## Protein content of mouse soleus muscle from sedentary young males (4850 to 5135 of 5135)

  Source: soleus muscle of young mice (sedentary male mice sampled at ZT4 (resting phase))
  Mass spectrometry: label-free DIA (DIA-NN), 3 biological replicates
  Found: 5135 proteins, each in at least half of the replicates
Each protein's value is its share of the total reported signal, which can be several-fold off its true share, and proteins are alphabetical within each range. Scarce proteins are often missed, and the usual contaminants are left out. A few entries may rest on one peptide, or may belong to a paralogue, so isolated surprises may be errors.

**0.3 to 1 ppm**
Uncharacterized protein (A330017A19Rik); (Lyso)-N-acylphosphatidylethanolamine lipase (Abhd4); Ankyrin repeat and BTB/POZ domain-containing protein 2 (Abtb2); Beta-adducin (Add2); Adhesion G protein-coupled receptor E5 (Adgre5); Arf-GAP domain and FG repeat-containing protein 2 (Agfg2); Protein argonaute-3 (Ago3); Axin interactor, dorsalization-associated protein (Aida); Alpha-1,2-mannosyltransferase ALG9 (Alg9); Ankyrin repeat domain-containing protein 40 (Ankrd40); Apolipoprotein C-IV (Apoc4); Rho guanine nucleotide exchange factor 11 (Arhgef11); Ankyrin repeat and SOCS box-containing 14 (Asb14); V-type proton ATPase 16 kDa proteolipid subunit c (Atp6v0c); Galactosylgalactosylxylosylprotein 3-beta-glucuronosyltransferase 3 (B3gat3); Biogenesis of lysosome-related organelles complex 1 subunit 3 (Bloc1s3); Biorientation of chromosomes in cell division protein 1 (Bod1); Complement C1q subcomponent subunit A (C1qa); Coiled-coil domain-containing protein 186 (Ccdc186); Coiled-coil domain-containing protein 50 (Ccdc50).
Endosialin (Cd248); Serine/threonine-protein kinase MRCK alpha (Cdc42bpa); Cyclin-dependent kinase 9 (Cdk9); Cyclin-dependent kinase 4 inhibitor C (Cdkn2c); Centrin-2 (Cetn2); Craniofacial development protein 1 (Cfdp1); Cx9C motif-containing protein 4 (Cmc4); CCR4-NOT transcription complex subunit 10 (Cnot10); CCR4-NOT transcription complex subunit 11 (Cnot11); Conserved oligomeric Golgi complex subunit 3 (Cog3); COMM domain-containing protein 10 (Commd10); Atypical kinase COQ8B, mitochondrial (Coq8b); Protein disulfide isomerase Creld2 (Creld2); Ketimine reductase mu-crystallin (Crym); RNA polymerase II subunit A C-terminal domain phosphatase (Ctdp1); Dysbindin domain-containing protein 2 (Dbndd2); RNA helicase (Ddx19b); Sphingolipid delta(4)-desaturase DES1 (Degs1); Derlin-2 (Derl2); Decreased expression in renal and prostate cancer protein (Derpc).
Dematin (Dmtn); DmX-like protein 1 (Dmxl1); DnaJ homolog subfamily B member 1 (Dnajb1); DnaJ homolog subfamily C member 24 (Dnajc24); Dedicator of cytokinesis protein 11 (Dock11); Dihydropyrimidine dehydrogenase [NADP(+)] (Dpyd); Elongator complex protein 5 (Elp5); Ephrin type-B receptor 4 (Ephb4); GTPase Era, mitochondrial (Eral1); Fatty acid desaturase 6 (Fads6); Protein FAM91A1 (Fam91a1); Fatty acyl-CoA reductase 1 (Far1); F-box/LRR-repeat protein 8 (Fbxl8); F-box/SPRY domain-containing protein 1 (Fbxo45); Fibroblast growth factor 13 (Fgf13); Folate receptor beta (Folr2); Putative gag-pol protein (gag-pol); Glutamine amidotransferase like class 1 domain containing 3A (Gatd3a); Guided entry of tail-anchored proteins factor 1 (Get1); Glycosylated lysosomal membrane protein (Glmp).
Predicted gene, 49368 (Gm49368); Guanine nucleotide-binding protein G(I)/G(S)/G(O) subunit gamma-10 (Gng10); Transcription initiation factor IIB (Gtf2b); 5-taurinomethyluridine-[tRNA] synthase subunit GTPB3, mitochondrial (Gtpbp3); Putative GTP-binding protein 6 (Gtpbp6); Hematopoietic lineage cell-specific protein (Hcls1); Homer protein homolog 3 (Homer3); Interferon-induced protein with tetratricopeptide repeats 3 (Ifit3); Interferon-related developmental regulator 1 (Ifrd1); Mitochondrial inner membrane protease subunit 1 (Immp1l); Integrin beta-3 (Itgb3); KN motif and ankyrin repeat domain-containing protein 4 (Kank4); Kelch repeat and BTB domain-containing protein 2 (Kbtbd2); Importin subunit alpha-1 (Kpna2); Kinase suppressor of ras 1 (Ksr1); Phosphatidylcholine-sterol acyltransferase (Lcat); Lipase maturation factor 1 (Lmf1); Lysozyme C-2 (Lyz2); Beta-mannosidase (Manba); Matrilin-2 (Matn2).
Muscleblind like splicing regulator 1 (Mbnl1); Histone-arginine methyltransferase METTL23 (Mettl23); Methyltransferase like 27 (Mettl27); MORF4 family-associated protein 1 (Mrfap1); Protein misato homolog 1 (Msto1); Metallothionein-2 (Mt2); Peptide chain release factor 1-like, mitochondrial (Mtrf1l); Mitochondrial translation release factor in rescue (Mtrfr); N-alpha-acetyltransferase 30 (Naa30); N-acylethanolamine-hydrolyzing acid amidase (Naaa); SOSS complex subunit B1 (Nabp2/Nabp1); RNA cytidine acetyltransferase (Nat10); Merlin (Nf2); Nuclear factor of activated T-cells, cytoplasmic 2 (Nfatc2); Neutrophilic granule protein (Ngp); H/ACA ribonucleoprotein complex subunit 2 (Nhp2); NF-kappa-B inhibitor-interacting Ras-like protein 2 (Nkiras2); NAD(P) transhydrogenase, mitochondrial (Nnt); Atrial natriuretic peptide receptor 1 (Npr1); Protein FAN (Nsmaf).
Oxysterol-binding protein-related protein 6 (Osbpl6); P2X purinoceptor 5 (P2rx5); P2Y purinoceptor 2 (P2ry2); RNA polymerase II-associated factor 1 homolog (Paf1); Polyadenylate-binding protein-interacting protein 2 (Paip2); Inactive serine protease PAMR1 (Pamr1); Poly(A) polymerase alpha (Papola); Protein-L-isoaspartate O-methyltransferase domain-containing protein 1 (Pcmtd1); Phosducin-like protein (Pdcl); Peroxisome biogenesis factor 2 (Pex2); Peroxisomal ATPase PEX6 (Pex6); 6-phosphofructo-2-kinase/fructose-2,6-bisphosphatase 2 (Pfkfb2); Pleckstrin homology domain-containing family H member 3 (Plekhh3); Pleckstrin homology domain-containing family O member 2 (Plekho2); Perilipin-2 (Plin2); Inactive phospholipid phosphatase 7 (Plpp7); DNA polymerase subunit gamma-2 (Polg2); Polyglutamine-binding protein 1 (Pqbp1); Pre-mRNA-splicing factor 38A (Prpf38a); Pentatricopeptide repeat-containing protein 1, mitochondrial (Ptcd1).
Tyrosine-protein phosphatase non-receptor type 2 (Ptpn2); Pituitary tumor-transforming gene 1 protein-interacting protein (Pttg1ip); Pseudouridylate synthase 7 homolog (Pus7); Pterin-mimicking anti-idiotope heavy chain variable region (Q920E7); Rab GTPase-binding effector protein 2 (Rabep2); Rab-like protein 6 (Rabl6); Ras-related C3 botulinum toxin substrate 2 (Rac2); Ras-related protein Rap-2b (Rap2b); Retinol dehydrogenase 11 (Rdh11); RalBP1-associated Eps domain-containing protein 1 (Reps1); Ribonuclease H1 (Rnaseh1); E3 ubiquitin-protein ligase RNF170 (Rnf170); Pseudouridylate synthase RPUSD4, mitochondrial (Rpusd4); Stromal cell-derived factor 2-like protein 1 (Sdf2l1); 45 kDa calcium-binding protein (Sdf4); Protein transport protein Sec61 subunit gamma (Sec61g); Splicing factor 3B subunit 5 (Sf3b5); Splicing factor, suppressor of white-apricot homolog (Sfswap); Vesicle transport protein SFT2B (Sft2d2); SH2B adapter protein 1 (Sh2b1).
Sharpin (Sharpin); Solute carrier family 15 member 4 (Slc15a4); Solute carrier family 25 member 34 (Slc25a34); Sodium-coupled neutral amino acid transporter 7 (Slc38a7); Equilibrative nucleobase transporter 1 (Slc43a3); Nonsense-mediated mRNA decay factor SMG8 (Smg8); Acid sphingomyelinase-like phosphodiesterase 3b (Smpdl3b); Son of sevenless homolog 1 (Sos1); Protein spinster homolog 1 (Spns1); Stabilin-1 (Stab1); Cohesin subunit SA-2 (Stag2); Tafazzin (Tafazzin); TBC1 domain family member 10B (Tbc1d10b); TBC1 domain family member 5 (Tbc1d5); T-box transcription factor TBX15 (Tbx15); Transcobalamin-2 (Tcn2); Thrombomodulin (Thbd); THO complex subunit 6 homolog (Thoc6); Transmembrane protein 135 (Tmem135); Transmembrane protein 160 (Tmem160).
Trinucleotide repeat-containing gene 6B protein (Tnrc6b); Trafficking protein particle complex 2B (Trappc2b); TSC22 domain family protein 4 (Tsc22d4); tRNA-splicing endonuclease subunit SEN15 (Tsen15); Tetraspanin-31 (Tspan31); Tetraspanin-7 (Tspan7); Tubulin beta-2B chain (Tubb2b); Alpha-taxilin (Txlna); Harmonin-binding protein USHBP1 (Ushbp1); Synaptic vesicle membrane protein VAT-1 homolog-like (Vat1l); Vacuolar ATPase assembly integral membrane protein Vma21 (Vma21); Ribosome biogenesis protein WDR12 (Wdr12); WD repeat domain phosphoinositide-interacting protein 4 (Wdr45); WD repeat-containing protein 7 (Wdr7); Integrator complex assembly factor WDR73 (Wdr73); DNA repair protein XRCC1 (Xrcc1); Protein YIPF3 (Yipf3); YTH domain-containing family protein 2 (Ythdf2); Zinc finger and BTB domain-containing protein 7A (Zbtb7a); Palmitoyltransferase ZDHHC5 (Zdhhc5).
AN1-type zinc finger protein 6 (Zfand6); Zinc finger protein 512 (Znf512).

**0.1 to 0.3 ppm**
Uncharacterized protein C19orf47 homolog (2310022A10Rik); AP-3 complex subunit sigma-1 (Ap3s1); V-type proton ATPase 116 kDa subunit a 2 (Atp6v0a2); UDP-GalNAc:beta-1,3-N-acetylgalactosaminyltransferase 2 (B3galnt2); Beta-1,4-galactosyltransferase 7 (B4galt7); Bystin (Bysl); Voltage-dependent calcium channel gamma-1 subunit (Cacng1); Zinc finger protein castor homolog 1 (Casz1); CD82 antigen (Cd82); CCR4-NOT transcription complex subunit 2 (Cnot2); Collagen alpha-1(VIII) chain (Col8a1); Carboxypeptidase D (Cpd); Cytochrome b-245 chaperone 1 (Cybc1); CYFIP-related Rac1 interactor A (Cyria); Probable ATP-dependent RNA helicase DDX28 (Ddx28); Probable ATP-dependent RNA helicase DDX47 (Ddx47); DEP domain-containing mTOR-interacting protein (Deptor); Protein diaphanous homolog 2 (Diaph2); DnaJ homolog subfamily C member 21 (Dnajc21); 2-(3-amino-3-carboxypropyl)histidine synthase subunit 1 (Dph1); Deoxyuridine 5'-triphosphate nucleotidohydrolase (Dut); Exocyst complex component 6B (Exoc6b); Exosome complex component RRP43 (Exosc8); Protein FAM210B, mitochondrial (Fam210b); FYVE, RhoGEF and PH domain containing 5 (Fgd5); Formin-binding protein 1 (Fnbp1); pre-rRNA 2'-O-ribose RNA methyltransferase FTSJ3 (Ftsj3).
Friend virus susceptibility protein 1 (Fv1); Frizzled-7 (Fzd7); Polypeptide N-acetylgalactosaminyltransferase 17 (Galnt17); Transcriptional repressor p66 alpha (Gatad2a); Golgi-associated plant pathogenesis-related protein 1 (Glipr2); General transcription factor IIIC, polypeptide 3 (Gtf3c3); Protein HEXIM1 (Hexim1); Immunoglobulin heavy constant alpha (Igha); Protein LSM14 homolog A (Lsm14a); Lymphocyte antigen 6E (Ly6e); LysM and putative peptidoglycan-binding domain-containing protein 1 (Lysmd1); Transcription factor MafG (Mafg); Dual specificity mitogen-activated protein kinase kinase 5 (Map2k5); Mitogen-activated protein kinase kinase kinase 5 (Map3k5); Microfibrillar-associated protein 1A (Mfap1a/Mfap1b); Matrix Gla protein (Mgp); Molybdenum cofactor biosynthesis protein 1 (Mocs1); N-alpha-acetyltransferase 40 (Naa40); tRNA (cytosine(72)-C(5))-methyltransferase NSUN6 (Nsun6); tRNA N6-adenosine threonylcarbamoyltransferase, mitochondrial (Osgepl1); Proprotein convertase subtilisin/kexin type 6 (Pcsk6); Programmed cell death protein 2-like (Pdcd2l); Phosphatase and actin regulator 4 (Phactr4); Polycystin-2 (Pkd2); Pyruvate kinase (Pklr); Phostensin (Ppp1r18); Serine/threonine-protein phosphatase 2A 65 kDa regulatory subunit A beta isoform (Ppp2r1b).
Probable peptidyl-tRNA hydrolase (Ptrh1); UPF0690 protein C1orf52 homolog (Q9CWU4); RNA-binding motif, single-stranded-interacting protein 1 (Rbms1); Rieske domain-containing protein (Rfesd); E3 ubiquitin-protein ligase RNF185 (Rnf185); Solute carrier family 25 member 36 (Slc25a36); Adenosine 3'-phospho 5'-phosphosulfate transporter 1 (Slc35b2); Slit homolog 3 protein (Slit3); SPARC-related modular calcium-binding protein 2 (Smoc2); Secreted phosphoprotein 24 (Spp2); Signal transducing adapter molecule 2 (Stam2); Stathmin (Stmn1); tRNA (guanosine(18)-2'-O)-methyltransferase TARBP1 (Tarbp1); Probable tRNA(His) guanylyltransferase (Thg1l); Transmembrane protein 50B (Tmem50b); Transmembrane and ubiquitin-like domain-containing protein 1 (Tmub1); U5 small nuclear ribonucleoprotein TSSC4 (Tssc4); Tetratricopeptide repeat protein 33 (Ttc33); Gamma-tubulin complex component 4 (Tubgcp4); Thioredoxin-like protein 4A (Txnl4a); Ubiquitin-associated domain-containing protein 2 (Ubac2); Vezatin (Vezt); WD repeat and FYVE domain-containing protein 3 (Wdfy3); WD repeat and SOCS box-containing protein 2 (Wsb2).

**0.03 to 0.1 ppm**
Tyrosine-protein kinase ABL2 (Abl2); Breast cancer anti-estrogen resistance protein 1 (Bcar1); Segment polarity protein dishevelled homolog DVL-3 (Dvl3); PTB domain-containing engulfment adapter protein 1 (Gulp1); Hydroxylysine kinase (Hykk); Serine/threonine-protein kinase Nek3 (Nek3); Nicotinamide/nicotinic acid mononucleotide adenylyltransferase 1 (Nmnat1); Nuclear respiratory factor 1 (Nrf1); Osteopetrosis-associated transmembrane protein 1 (Ostm1); Queuine tRNA-ribosyltransferase accessory subunit 2 (Qtrt2); Scavenger receptor class A member 5 (Scara5); E3 ubiquitin-protein ligase SH3RF2 (Sh3rf2); Mitochondrial glutathione transporter SLC25A40 (Slc25a40); Solute carrier family 49 member 4 (Slc49a4); Cationic amino acid transporter 2 (Slc7a2); SWI/SNF-related matrix-associated actin-dependent regulator of chromatin subfamily B member 1 (Smarcb1); Putative divalent cation/proton antiporter TMEM165 (Tmem165); tRNA (guanine(10)-N(2))-methyltransferase TRMT11 (Trmt11); Ubiquitin-like protein 7 (Ubl7).

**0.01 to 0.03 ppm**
Carnosine synthase 1 (Carns1); Cell adhesion molecule CEACAM1 (Ceacam1); Carboxypeptidase E (Cpe); Hereditary hemochromatosis protein homolog (Hfe); Rab9 effector protein with kelch motifs (Rabepk).

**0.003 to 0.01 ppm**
Kelch-like ECH-associated protein 1 (Keap1); NADPH-dependent diflavin oxidoreductase 1 (Ndor1).